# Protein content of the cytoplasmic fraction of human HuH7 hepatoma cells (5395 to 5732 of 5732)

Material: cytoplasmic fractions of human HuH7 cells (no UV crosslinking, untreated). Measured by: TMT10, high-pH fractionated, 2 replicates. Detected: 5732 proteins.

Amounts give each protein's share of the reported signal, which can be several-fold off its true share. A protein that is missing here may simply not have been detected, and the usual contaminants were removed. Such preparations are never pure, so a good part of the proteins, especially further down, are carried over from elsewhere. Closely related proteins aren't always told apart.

Guanine nucleotide-binding protein subunit alpha-12 (GNA12): 11 ppm, usual location: cell membrane and lateral cell membrane; F-box only protein 21 (FBXO21): 11 ppm; Kinesin-like protein KIF13A (KIF13A): 11 ppm, usual location: cytoplasm and cytoskeleton; Cysteine/serine-rich nuclear protein 1 (CSRNP1): 11 ppm, usual location: nucleus; Zinc transporter 6 (SLC30A6): 11 ppm, usual location: Golgi; RNA-binding protein 4 (RBM4): 11 ppm, usual location: nucleus and nucleolus; Zinc finger MYM-type protein 3 (ZMYM3): 11 ppm; U6 snRNA-associated Sm-like protein LSm8 (LSM8): 11 ppm, usual location: nucleus; Zinc finger CCHC-type and RNA-binding motif-containing protein 1 (ZCRB1): 11 ppm, usual location: nucleus and nucleoplasm; Chromodomain-helicase-DNA-binding protein 2 (CHD2): 11 ppm, usual location: nucleus; Atypical kinase COQ8B, mitochondrial (COQ8B): 11 ppm, usual location: mitochondrion and cytoplasm; Ferritin heavy chain (FTH1): 11 ppm, usual location: cytoplasm and lysosome; ATP-dependent DNA helicase Q5 (RECQL5): 11 ppm; Membralin (TMEM259): 11 ppm, usual location: endoplasmic reticulum; Sodium channel modifier 1 (SCNM1): 11 ppm, usual location: nucleus and nucleoplasm; Nucleolar protein 10 (NOL10): 11 ppm, usual location: nucleus and nucleolus; DNA excision repair protein ERCC-8 (ERCC8): 11 ppm, usual location: nucleus and chromosome; A-kinase anchor protein 7 isoform gamma (AKAP7): 11 ppm; Large ribosomal subunit protein mL64 (GADD45GIP1): 11 ppm, usual location: mitochondrion and nucleus; Hematological and neurological-expressed 1 protein (HN1): 11 ppm; MORF4 family-associated protein 1 (MRFAP1): 11 ppm.
COMM domain-containing protein 5 (COMMD5): 11 ppm; Serine-rich coiled-coil domain-containing protein 2 (CCSER2): 11 ppm, usual location: cytoplasm and cytoskeleton; Membrane-associated tyrosine- and threonine-specific cdc2-inhibitory kinase (PKMYT1): 11 ppm; 40-kDa huntingtin-associated protein (F8A1): 11 ppm, usual location: cytoplasm and nucleus; Ankyrin repeat domain-containing protein 11 (ANKRD11): 11 ppm, usual location: nucleus; Protrudin (ZFYVE27): 11 ppm, usual location: recycling endosome membrane and endoplasmic reticulum; Triple functional domain protein (TRIO): 11 ppm, usual location: cytoplasm and cell projection; KICSTOR complex protein SZT2 (SZT2): 11 ppm, usual location: lysosome and peroxisome; Pleckstrin homology domain-containing family A member 8 (PLEKHA8): 11 ppm; Symplekin (SYMPK): 11 ppm, usual location: cytoplasm and cytoskeleton; Next to BRCA1 gene 1 protein (NBR1): 11 ppm; Serine/threonine-protein kinase Nek7 (NEK7): 10 ppm, usual location: nucleus and cytoplasm; X-linked retinitis pigmentosa GTPase regulator (RPGR): 10 ppm, usual location: cytoplasm and cytoskeleton; Gamma-enolase (ENO2): 10 ppm, usual location: cytoplasm and cell membrane; Long-chain fatty acid transport protein 3 (SLC27A3): 10 ppm; Kelch-like protein 22 (KLHL22): 10 ppm, usual location: cytoplasm and cytosol; Syntaxin-2 (STX2): 10 ppm, usual location: membrane; MAX gene-associated protein (MGA): 10 ppm, usual location: nucleus; Dihydropyrimidinase-related protein 3 (DPYSL3): 10 ppm, usual location: cytoplasm and cell projection; Segment polarity protein dishevelled homolog DVL-2 (DVL2): 10 ppm; Phospholipid-transporting ATPase (ATP11A): 10 ppm.
ATP-dependent DNA helicase Q4 (RECQL4): 10 ppm, usual location: cytoplasm and nucleus; Calcineurin B homologous protein 3 (TESC): 10 ppm; Inactive serine/threonine-protein kinase VRK3 (VRK3): 10 ppm; Solute carrier family 35 member F6 (SLC35F6): 10 ppm, usual location: mitochondrion and lysosome; GC-rich promoter binding protein 1, isoform CRA_c (GPBP1): 10 ppm; Ashwin (C2ORF49): 10 ppm; Leucine-rich repeat and calponin homology domain-containing protein 1 (LRCH1): 10 ppm, usual location: cytoplasm; Protein-tyrosine kinase 2-beta (PTK2B): 10 ppm, usual location: cytoplasm and perinuclear region; Krev interaction trapped protein 1 (KRIT1): 10 ppm, usual location: cytoplasm and cytoskeleton; Autophagy-related protein 101 (ATG101): 10 ppm; Vezatin (VEZT): 10 ppm; TAF6-like RNA polymerase II p300/CBP-associated factor-associated factor 65 kDa subunit 6L (TAF6L): 10 ppm, usual location: nucleus; Vacuolar ATPase assembly integral membrane protein VMA21 (VMA21): 10 ppm, usual location: endoplasmic reticulum and cytoplasmic vesicle; SWI/SNF-related matrix-associated actin-dependent regulator of chromatin subfamily D member 1 (SMARCD1): 10 ppm; TOM1-like protein 2 (TOM1L2): 9.9 ppm; tRNA methyltransferase 10 homolog A (TRMT10A): 9.9 ppm, usual location: nucleus and nucleolus; Succinyl-CoA:3-ketoacid coenzyme A transferase 1, mitochondrial (OXCT1): 9.8 ppm, usual location: mitochondrion; DNA-directed RNA polymerase III subunit RPC7-like (POLR3GL): 9.8 ppm; Perilipin-4 (PLIN4): 9.7 ppm; BTB/POZ domain-containing protein KCTD21 (KCTD21): 9.7 ppm; Alsin (ALS2): 9.7 ppm.
Probable tRNA(His) guanylyltransferase (THG1L): 9.7 ppm, usual location: cytoplasm and mitochondrion; Coiled-coil domain-containing protein 97 (CCDC97): 9.7 ppm, usual location: nucleus; Leucine-rich repeat and WD repeat-containing protein 1 (LRWD1): 9.6 ppm; Cyclic AMP-dependent transcription factor ATF-6 alpha (ATF6): 9.6 ppm, usual location: endoplasmic reticulum and Golgi; Leucine-rich repeat-containing protein 1 (LRRC1): 9.6 ppm, usual location: cytoplasm and membrane; 2-oxoglutarate and iron-dependent oxygenase domain-containing protein 3 (OGFOD3): 9.6 ppm; StAR-related lipid transfer protein 7, mitochondrial (STARD7): 9.6 ppm, usual location: mitochondrion; Histone deacetylase complex subunit SAP130 (SAP130): 9.5 ppm; E3 ubiquitin-protein ligase UHRF1 (UHRF1): 9.4 ppm; Sjoegren syndrome/scleroderma autoantigen 1 (SSSCA1): 9.4 ppm; GATOR1 complex protein DEPDC5 (DEPDC5): 9.4 ppm, usual location: lysosome and cytoplasm; Target of EGR1 protein 1 (TOE1): 9.4 ppm, usual location: nucleus and nucleolus; Sestrin-2 (SESN2): 9.3 ppm, usual location: cytoplasm; von Willebrand factor A domain-containing protein 5A (VWA5A): 9.3 ppm; Protein phosphatase 1 regulatory subunit 14B (PPP1R14B): 9.3 ppm, usual location: cytoplasm; Serine/threonine-protein phosphatase 2A 56 kDa regulatory subunit beta isoform (PPP2R5B): 9.3 ppm, usual location: cytoplasm; Exosome complex component RRP40 (EXOSC3): 9.3 ppm, usual location: cytoplasm and nucleus; Poly(A) polymerase gamma (PAPOLG): 9.2 ppm, usual location: nucleus; Transcription initiation factor TFIID subunit 8 (TAF8): 9.2 ppm; Signal peptidase complex catalytic subunit SEC11 (SEC11C): 9.2 ppm; Homer protein homolog 1 (HOMER1): 9.2 ppm, usual location: cytoplasm and postsynaptic density.
SH3KBP1 binding protein 1, isoform CRA_c (SHKBP1): 9.2 ppm; Polycomb group RING finger protein 6 (PCGF6): 9.2 ppm, usual location: nucleus; Growth/differentiation factor 15 (GDF15): 9.1 ppm, usual location: secreted; Cytosolic carboxypeptidase 1 (AGTPBP1): 9.1 ppm, usual location: cytoplasm and cytosol; Large ribosomal subunit protein mL51 (MRPL51): 9.1 ppm, usual location: mitochondrion; Peroxisomal membrane protein PEX13 (PEX13): 9.1 ppm, usual location: peroxisome; Kelch repeat and BTB domain-containing protein 2 (KBTBD2): 9.1 ppm; SWI/SNF complex subunit SMARCC2 (SMARCC2): 9 ppm; Myotubularin-related protein 4 (MTMR4): 9 ppm; Homeodomain-interacting protein kinase 1 (HIPK1): 9 ppm; Succinate dehydrogenase assembly factor 4, mitochondrial (SDHAF4): 9 ppm, usual location: mitochondrion; Coiled-coil domain-containing protein R3HCC1L (R3HCC1L): 8.9 ppm; Putative methyltransferase C9orf114 (C9ORF114): 8.9 ppm; Ena/VASP-like protein (EVL): 8.9 ppm; tRNA N(3)-cytidine methyltransferase METTL2B (METTL2B): 8.9 ppm, usual location: cytoplasm; Proton-activated chloride channel (PACC1): 8.9 ppm, usual location: cell membrane; tRNA (adenine(58)-N(1))-methyltransferase, mitochondrial (TRMT61B): 8.9 ppm, usual location: mitochondrion; Low-density lipoprotein receptor-related protein 6 (LRP6): 8.8 ppm; Protocadherin gamma-B5 (PCDHGB5): 8.8 ppm, usual location: cell membrane; Adipose-secreted signaling protein (ADISSP): 8.8 ppm, usual location: secreted; Sphingolipid delta(4)-desaturase DES1 (DEGS1): 8.8 ppm, usual location: mitochondrion and endoplasmic reticulum.
Coiled-coil and C2 domain-containing protein 1A (CC2D1A): 8.8 ppm, usual location: cytoplasm and nucleus; Ubiquitin-like protein 7 (UBL7): 8.7 ppm; Large ribosomal subunit protein mL54 (MRPL54): 8.7 ppm, usual location: mitochondrion; (3R)-3-hydroxyacyl-CoA dehydrogenase (HSD17B8): 8.7 ppm, usual location: mitochondrion; Arginine-glutamic acid dipeptide (RE) repeats, isoform CRA_b (RERE): 8.7 ppm; Coiled-coil domain-containing protein 90B, mitochondrial (CCDC90B): 8.7 ppm, usual location: mitochondrion; Dual specificity tyrosine-phosphorylation-regulated kinase 1A (DYRK1A): 8.7 ppm, usual location: nucleus; Inositol 1,4,5-trisphosphate-gated calcium channel ITPR3 (ITPR3): 8.7 ppm, usual location: endoplasmic reticulum and cytoplasmic vesicle; Trafficking protein particle complex subunit 10 (TRAPPC10): 8.6 ppm, usual location: Golgi; E3 ubiquitin-protein ligase RNF149 (RNF149): 8.6 ppm, usual location: membrane; NADH dehydrogenase [ubiquinone] 1 alpha subcomplex subunit 2 (NDUFA2): 8.6 ppm, usual location: mitochondrion; Sortilin-related receptor (SORL1): 8.6 ppm, usual location: Golgi and endosome membrane; CDKN2A-interacting protein (CDKN2AIP): 8.6 ppm, usual location: nucleus and nucleoplasm; Adiponectin receptor protein 1 (ADIPOR1): 8.6 ppm; ATP synthase peripheral stalk subunit F6, mitochondrial (ATP5PF): 8.6 ppm, usual location: mitochondrion; Sulfatase-modifying factor 2 (SUMF2): 8.5 ppm; Polyhomeotic-like protein 2 (PHC2): 8.5 ppm; Centromere protein V (CENPV): 8.5 ppm; Proteasome assembly chaperone 2 (PSMG2): 8.5 ppm; Usherin (USH2A): 8.5 ppm, usual location: cell projection and stereocilium membrane; Syntaxin-10 (STX10): 8.4 ppm.
Fanconi anemia group J protein (BRIP1): 8.4 ppm; Outer kinetochore KNL1 complex subunit ZWINT (ZWINT): 8.4 ppm, usual location: nucleus and chromosome; DNA methyltransferase 1-associated protein 1 (DMAP1): 8.4 ppm; Protein FAM69A (FAM69A): 8.3 ppm; Chromosome 15 open reading frame 39 (C15ORF39): 8.3 ppm; DNA topoisomerase 3-alpha (TOP3A): 8.3 ppm, usual location: mitochondrion; Interleukin-17 receptor A (IL17RA): 8.3 ppm, usual location: cell membrane and secreted; Forkhead box J3, isoform CRA_b (FOXJ3): 8.2 ppm; Islet cell autoantigen 1 (ICA1): 8.2 ppm; Calcium-binding and coiled-coil domain-containing protein 1 (CALCOCO1): 8.2 ppm, usual location: cytoplasm and nucleus; Leukocyte surface antigen CD47 (CD47): 8.2 ppm, usual location: cell membrane; Ceruloplasmin (CP): 8.1 ppm; Cyclin-C (CCNC): 8.1 ppm; Acyl-coenzyme A thioesterase THEM4 (THEM4): 8.1 ppm, usual location: cell membrane and cell projection; Signal-transducing adaptor protein 2 (STAP2): 8.1 ppm, usual location: cytoplasm; Histone-lysine N-methyltransferase SETD1A (SETD1A): 8.1 ppm, usual location: nucleus and chromosome; BCL2/adenovirus E1B 19 kDa protein-interacting protein 3 (BNIP3): 8 ppm; Vacuolar protein-sorting-associated protein 25 (VPS25): 8 ppm, usual location: cytoplasm and endosome membrane; GRB10-interacting GYF protein 1 (GIGYF1): 8 ppm; POU domain protein (POU2F1): 8 ppm; DEP domain-containing protein 1B (DEPDC1B): 8 ppm.
ST3 beta-galactoside alpha-2,3-sialyltransferase 6, isoform CRA_b (ST3GAL6): 8 ppm; Core histone macro-H2A.1 (MACROH2A1): 8 ppm, usual location: nucleus and chromosome; mRNA-decapping enzyme 1A (DCP1A): 7.9 ppm, usual location: cytoplasm and p-body; Little elongation complex subunit 2 (ICE2): 7.9 ppm, usual location: nucleus; Coiled-coil domain-containing protein 9B (CCDC9B): 7.9 ppm; Protein furry homolog (FRY): 7.9 ppm; E3 ubiquitin-protein ligase TRIM32 (TRIM32): 7.9 ppm, usual location: cytoplasm and mitochondrion; Syntaxin-binding protein 6 (STXBP6): 7.9 ppm, usual location: cytoplasm and membrane; E3 ubiquitin-protein ligase RNF146 (RNF146): 7.8 ppm, usual location: cytoplasm and cytosol; Protein YIF1B (YIF1B): 7.8 ppm, usual location: endoplasmic reticulum and Golgi; Malonyl-CoA-acyl carrier protein transacylase, mitochondrial (MCAT): 7.7 ppm, usual location: mitochondrion; B-cell CLL/lymphoma 9 protein (BCL9): 7.7 ppm; RAS guanyl-releasing protein 2 (RASGRP2): 7.7 ppm, usual location: cytoplasm and cytosol; Huntingtin-interacting protein 1 (HIP1): 7.7 ppm, usual location: cytoplasm and nucleus; Angiomotin-like protein 2 (AMOTL2): 7.7 ppm, usual location: recycling endosome and cytoplasm; E3 ubiquitin-protein ligase NRDP1 (RNF41): 7.7 ppm; NAD-dependent protein deacylase sirtuin-5, mitochondrial (SIRT5): 7.7 ppm, usual location: mitochondrion and cytoplasm; Protein phosphatase Slingshot homolog 1 (SSH1): 7.6 ppm, usual location: cytoplasm and cytoskeleton; Ras-related GTP-binding protein D (RRAGD): 7.6 ppm, usual location: cytoplasm and nucleus; WD repeat and FYVE domain-containing protein 3 (WDFY3): 7.5 ppm, usual location: nucleus and cytoplasm; Segment polarity protein dishevelled homolog DVL-1 (DVL1): 7.5 ppm, usual location: cell membrane and cytoplasm.
UPF0729 protein C18orf32 (C18orf32): 7.5 ppm, usual location: endoplasmic reticulum and lipid droplet; Protein Abitram (ABITRAM): 7.5 ppm, usual location: nucleus and cell projection; Pyridoxine-5'-phosphate oxidase (PNPO): 7.5 ppm; Bromodomain-containing protein 8 (BRD8): 7.5 ppm; 5'-AMP-activated protein kinase subunit beta-1 (PRKAB1): 7.5 ppm; Glutaredoxin-related protein 5, mitochondrial (GLRX5): 7.4 ppm, usual location: mitochondrion; Valine--tRNA ligase, mitochondrial (VARS2): 7.4 ppm; LIM domain-containing protein 2 (LIMD2): 7.4 ppm; Peroxisomal membrane protein PEX16 (PEX16): 7.3 ppm, usual location: peroxisome; Dephospho-CoA kinase domain-containing protein (DCAKD): 7.3 ppm; Transcription initiation factor TFIID subunit 4 (TAF4): 7.3 ppm, usual location: nucleus; Proprotein convertase subtilisin/kexin type 9 (PCSK9): 7.3 ppm, usual location: cytoplasm and secreted; Unconventional myosin-VIIa (MYO7A): 7.2 ppm; Vesicle-associated membrane protein 2 (VAMP2): 7.2 ppm; WD repeat-containing protein 20 (WDR20): 7.2 ppm; Telomeric repeat-binding factor 2 (TERF2): 7.2 ppm; Nuclear receptor coactivator 7 (NCOA7): 7 ppm, usual location: nucleus; Regulator of telomere elongation helicase 1 (RTEL1): 7 ppm; COMM domain containing 10, isoform CRA_b (COMMD10): 7 ppm; Protein ABHD13 (ABHD13): 7 ppm, usual location: membrane; Ras association domain-containing protein 8 (RASSF8): 7 ppm.
Nuclear valosin-containing protein-like (NVL): 7 ppm, usual location: nucleus and nucleoplasm; Protein MTSS 1 (MTSS1): 7 ppm, usual location: cytoplasm and cytoskeleton; Rotatin (RTTN): 7 ppm, usual location: cytoplasm and cytoskeleton; Mitochondrial protein C2orf69 (C2orf69): 6.9 ppm, usual location: mitochondrion; RNA ligase 1 (RLIG1): 6.9 ppm; Cell division cycle-associated protein 3 (CDCA3): 6.9 ppm; Protein phosphatase 1 regulatory subunit 37 (PPP1R37): 6.9 ppm; Solute carrier family 4 member 11 (SLC4A11): 6.8 ppm, usual location: cell membrane and basolateral cell membrane; YEATS domain-containing protein 4 (YEATS4): 6.8 ppm; 11-beta-hydroxysteroid dehydrogenase type 2 (HSD11B2): 6.8 ppm, usual location: microsome and endoplasmic reticulum; Dynein light chain 1, cytoplasmic (DYNLL1): 6.8 ppm, usual location: cytoplasm and cytoskeleton; BolA-like protein 2 (BOLA2): 6.8 ppm, usual location: cytoplasm and nucleus; Very long chain fatty acid elongase 1 (ELOVL1): 6.8 ppm, usual location: endoplasmic reticulum; UPF0547 protein C16orf87 (C16orf87): 6.8 ppm; E3 ubiquitin-protein ligase KCMF1 (KCMF1): 6.8 ppm, usual location: cytoplasm and late endosome; Coiled-coil domain-containing protein 91 (CCDC91): 6.7 ppm; F-box only protein 4 (FBXO4): 6.7 ppm; NAD(P)H-hydrate epimerase (NAXE): 6.7 ppm, usual location: mitochondrion and secreted; Ras-related protein R-Ras (RRAS): 6.7 ppm, usual location: cell membrane; Cerebellar degeneration-related protein 2-like (CDR2L): 6.6 ppm; Ras-related protein Rab-22A (RAB22A): 6.6 ppm, usual location: endosome membrane and cell membrane.
Tetratricopeptide repeat protein 5 (TTC5): 6.6 ppm, usual location: nucleus and cytoplasm; Protein TMED8 (TMED8): 6.6 ppm; Calpain-15 (CAPN15): 6.5 ppm; M-phase inducer phosphatase 2 (CDC25B): 6.5 ppm; Zinc finger protein-like 1 (ZFPL1): 6.5 ppm, usual location: Golgi; Leucine-rich repeat-containing protein 41 (LRRC41): 6.5 ppm; SH2B adapter protein 1 (SH2B1): 6.4 ppm; Retrotransposon Gag-like protein 8C (RTL8C): 6.4 ppm; Prefoldin subunit 1 (PFDN1): 6.4 ppm; Deubiquitinase MYSM1 (MYSM1): 6.3 ppm, usual location: nucleus and cytoplasm; Exopolyphosphatase PRUNE1 (PRUNE1): 6.2 ppm, usual location: cytoplasm and nucleus; N-alpha-acetyltransferase 20 (NAA20): 6.2 ppm, usual location: cytoplasm and nucleus; Citramalyl-CoA lyase, mitochondrial (CLYBL): 6.2 ppm, usual location: mitochondrion; High mobility group protein 20A (HMG20A): 6.1 ppm, usual location: nucleus; Zinc finger protein 217 (ZNF217): 6.1 ppm, usual location: nucleus; Zinc finger protein 24 (ZNF24): 6.1 ppm, usual location: nucleus; IQ domain-containing protein E (IQCE): 6 ppm; Ankyrin repeat domain-containing protein 40 (ANKRD40): 6 ppm; SLC35A4 upstream open reading frame protein (SLC35A4): 6 ppm, usual location: mitochondrion; Ganglioside-induced differentiation-associated protein 2 (GDAP2): 6 ppm; RCC1 domain-containing protein 1 (RCCD1): 6 ppm, usual location: chromosome.
Protein kinase C-binding protein 1 (ZMYND8): 6 ppm; Guanine nucleotide-binding protein subunit beta-like protein 1 (GNB1L): 6 ppm, usual location: cytoplasm and nucleus; Nuclear exosome regulator NRDE2 (NRDE2): 5.9 ppm, usual location: nucleus and nucleolus; DDB1- and CUL4-associated factor 11 (DCAF11): 5.9 ppm; Smad nuclear-interacting protein 1 (SNIP1): 5.8 ppm, usual location: nucleus; Beta/gamma crystallin domain-containing protein 1 (CRYBG1): 5.8 ppm; TNFAIP3-interacting protein 1 (TNIP1): 5.8 ppm, usual location: cytoplasm and nucleus; Tetratricopeptide repeat protein 21B (TTC21B): 5.8 ppm, usual location: cytoplasm and cytoskeleton; Schlafen family member 13 (SLFN13): 5.8 ppm, usual location: cytoplasm; Rho guanine nucleotide exchange factor 17 (ARHGEF17): 5.8 ppm; Arylsulfatase D (ARSD): 5.7 ppm, usual location: lysosome; Synaptophysin (SYP): 5.7 ppm; Coiled-coil domain-containing protein 85C (CCDC85C): 5.7 ppm, usual location: cell junction and tight junction; Glycoprotein endo-alpha-1,2-mannosidase-like protein (MANEAL): 5.6 ppm, usual location: Golgi; Tuftelin (TUFT1): 5.6 ppm, usual location: secreted; Microtubule cross-linking factor 2 (MTCL2): 5.6 ppm, usual location: cytoplasm and cytoskeleton; Large ribosomal subunit protein bL32m (MRPL32): 5.6 ppm, usual location: mitochondrion; Ubiquitin-conjugating enzyme E2 variant 3 (UEVLD): 5.6 ppm; Serine/threonine-protein kinase Nek4 (NEK4): 5.6 ppm; Translation factor GUF1, mitochondrial (GUF1): 5.6 ppm, usual location: mitochondrion; Sodium-dependent glucose transporter 1 (MFSD4B): 5.4 ppm, usual location: apical cell membrane.
E3 ubiquitin-protein ligase MARCHF5 (MARCHF5): 5.3 ppm, usual location: mitochondrion and endoplasmic reticulum; Protein ELYS (AHCTF1): 5.3 ppm, usual location: cytoplasm and nucleus; Gap junction beta-1 protein (GJB1): 5.3 ppm, usual location: cell membrane and cell junction; Intermediate filament family orphan 1 (IFFO1): 5.3 ppm; Forkhead box protein P4 (FOXP4): 5.2 ppm; Zinc finger protein ZFPM1 (ZFPM1): 5.1 ppm, usual location: nucleus; Oxysterol-binding protein-related protein 6 (OSBPL6): 5.1 ppm, usual location: cytoplasm and cytosol; Torsin-3A (TOR3A): 5.1 ppm; LIX1-like protein (LIX1L): 5.1 ppm; Tyrosine-protein kinase Lyn (LYN): 5.1 ppm, usual location: cell membrane and nucleus; Major facilitator superfamily domain-containing protein 6 (MFSD6): 5 ppm, usual location: membrane; Complex III assembly factor LYRM7 (LYRM7): 5 ppm, usual location: mitochondrion; Disheveled-associated activator of morphogenesis 1 (DAAM1): 5 ppm, usual location: cytoplasm and cytoskeleton; Prospero homeobox protein 1 (PROX1): 5 ppm, usual location: nucleus; UV-stimulated scaffold protein A (UVSSA): 5 ppm, usual location: chromosome; Zinc finger protein 687 (ZNF687): 5 ppm, usual location: cytoplasm and nucleus; Tastin (TROAP): 4.9 ppm; Induced myeloid leukemia cell differentiation protein Mcl-1 (MCL1): 4.9 ppm, usual location: membrane and cytoplasm; Pleckstrin homology domain-containing family M member 2 (PLEKHM2): 4.9 ppm, usual location: cytoplasm and lysosome; Retinoid-inducible serine carboxypeptidase (SCPEP1): 4.9 ppm, usual location: secreted; Transcription factor JunD (JUND): 4.9 ppm, usual location: nucleus.
Membrane-bound transcription factor site-2 protease (MBTPS2): 4.8 ppm, usual location: membrane and cytoplasm; Prefoldin subunit 4 (PFDN4): 4.8 ppm, usual location: nucleus and cytoplasm; Dedicator of cytokinesis protein 11 (DOCK11): 4.8 ppm; Integrator complex subunit 4 (INTS4): 4.8 ppm, usual location: nucleus and cytoplasm; Cystathionine gamma-lyase (CTH): 4.7 ppm, usual location: cytoplasm; Follistatin (FST): 4.7 ppm; Cyclin-dependent kinase inhibitor 1B (CDKN1B): 4.7 ppm; Ras-related protein Rab-2B (RAB2B): 4.6 ppm, usual location: cell membrane and endoplasmic reticulum; Hepatocyte nuclear factor 1-alpha (HNF1A): 4.6 ppm, usual location: nucleus; Mitogen-activated protein kinase 7 (MAPK7): 4.6 ppm, usual location: cytoplasm and nucleus; Nostrin (NOSTRIN): 4.5 ppm; Ras-related protein Rab-15 (RAB15): 4.5 ppm, usual location: cell membrane; RNA 3'-terminal phosphate cyclase-like protein (RCL1): 4.5 ppm, usual location: nucleus and nucleolus; HCG22695, isoform CRA_a (ADAT3): 4.5 ppm; Cleavage and polyadenylation-specificity factor subunit 4 (CPSF4): 4.4 ppm; Mitochondrial dicarboxylate carrier (B4DLN1): 4.4 ppm; Echinoderm microtubule-associated protein-like 1 (EML1): 4.3 ppm; Ras-related GTP-binding protein C (RRAGC): 4.3 ppm, usual location: cytoplasm and nucleus; Mitochondrial import inner membrane translocase subunit Tim29 (TIMM29): 4.3 ppm, usual location: mitochondrion; Mitogen-activated protein kinase kinase kinase 1 (MAP3K1): 4.2 ppm; Mitogen-activated protein kinase 12 (MAPK12): 4.2 ppm, usual location: cytoplasm and nucleus.
Guanine nucleotide-binding protein G(i) subunit alpha-1 (GNAI1): 4.1 ppm, usual location: nucleus and cytoplasm; N-sulphoglucosamine sulphohydrolase (SGSH): 4.1 ppm, usual location: lysosome; Metal transporter CNNM2 (CNNM2): 4.1 ppm, usual location: cell membrane; AT-rich interactive domain-containing protein 5B (ARID5B): 4.1 ppm, usual location: nucleus; Cotranscriptional regulator ARB2A (ARB2A): 4 ppm, usual location: nucleus and cytoplasm; Solute carrier family 23 member 2 (SLC23A2): 4 ppm, usual location: cell membrane; Intraflagellar transport protein 74 homolog (IFT74): 3.7 ppm, usual location: cell projection and cilium; Mediator of RNA polymerase II transcription subunit 15 (MED15): 3.7 ppm; Zinc finger and BTB domain-containing protein 40 (ZBTB40): 3.7 ppm; Phosphatidylinositol 4-phosphate 3-kinase C2 domain-containing subunit beta (PIK3C2B): 3.7 ppm; Tubulin--tyrosine ligase (TTL): 3.6 ppm; Nuclear factor related to kappa-B-binding protein (NFRKB): 3.6 ppm, usual location: nucleus; Protein FAM135A (FAM135A): 3.6 ppm; Solute carrier family 41 member 3 (SLC41A3): 3.6 ppm; Guanine nucleotide exchange factor for Rab-3A (RAB3IL1): 3.5 ppm; Sulfhydryl oxidase (GFER): 3.5 ppm; Uridine-cytidine kinase 1 (UCK1): 3.5 ppm; Dimethylglycine dehydrogenase, mitochondrial (DMGDH): 3.4 ppm, usual location: mitochondrion; Caspase recruitment domain-containing protein 6 (CARD6): 3.4 ppm; Cyclic AMP-dependent transcription factor ATF-1 (ATF1): 3.3 ppm, usual location: nucleus; E3 ubiquitin-protein ligase MIB2 (MIB2): 3 ppm.
Cip1-interacting zinc finger protein (CIZ1): 3 ppm; Non-lysosomal glucosylceramidase (GBA2): 2.9 ppm, usual location: endoplasmic reticulum and Golgi; TRAF3-interacting protein 1 (TRAF3IP1): 2.9 ppm, usual location: cytoplasm and cytoskeleton; Beclin 1-associated autophagy-related key regulator (ATG14): 2.8 ppm, usual location: cytoplasm and endoplasmic reticulum; HAUS augmin-like complex subunit 8 (HAUS8): 2.6 ppm, usual location: cytoplasm and cytoskeleton; Ras-related protein Rab-3C (RAB3C): 2.3 ppm, usual location: cell membrane; GPI ethanolamine phosphate transferase 3, catalytic subunit (PIGO): 2.3 ppm, usual location: endoplasmic reticulum; Vacuolar protein sorting-associated protein 13D (VPS13D): 2.2 ppm; Histone-lysine N-methyltransferase EHMT1 (EHMT1): 2.2 ppm; CREB-regulated transcription coactivator 2 (CRTC2): 2.1 ppm, usual location: cytoplasm and nucleus; Protein FAM234B (FAM234B): 2.1 ppm, usual location: membrane and Golgi; BAG family molecular chaperone regulator 4 (BAG4): 2 ppm, usual location: cytoplasm; Protein GREB1 (GREB1): 1.9 ppm, usual location: membrane; Actin-related protein 5 (ACTR5): 1.8 ppm, usual location: nucleus and cytoplasm; Nebulin (NEB): 1.8 ppm; Zinc finger and BTB domain-containing protein 3 (ZBTB3): 1.7 ppm; Tetratricopeptide repeat protein 13 (TTC13): 1.7 ppm; TNF receptor-associated factor 6 (TRAF6): 1.6 ppm, usual location: cytoplasm and cell cortex; Ankyrin repeat domain-containing protein 13A (ANKRD13A): 1.5 ppm, usual location: cell membrane and late endosome; Bcl2-associated agonist of cell death (BAD): 1.4 ppm, usual location: mitochondrion and cytoplasm; NEDD4 family-interacting protein 2 (NDFIP2): 1.2 ppm.
Tumor necrosis factor alpha-induced protein 3 (TNFAIP3): 0.87 ppm; ETS-related transcription factor Elf-1 (ELF1): 0.4 ppm, found in 1 of 2.